Title: lanC-like protein 1 isoform X2 (XP_020932070.1) in Sus scrofa

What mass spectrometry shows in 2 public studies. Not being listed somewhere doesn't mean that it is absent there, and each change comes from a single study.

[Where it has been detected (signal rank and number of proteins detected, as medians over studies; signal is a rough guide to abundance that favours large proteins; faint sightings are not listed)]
- triceps brachii muscle | #550 of 950 (1 study)
- skeletal muscle | #840 of 2100 (1 study)
- biceps femoris muscle | #560 of 910 (1 study)
- skeletal muscle (upper arm) | #1000 of 1600 (1 study)
- skeletal muscle (thigh) | #1100 of 1700 (1 study)
- muscle satellite cells | #1600 of 2700 (1 study)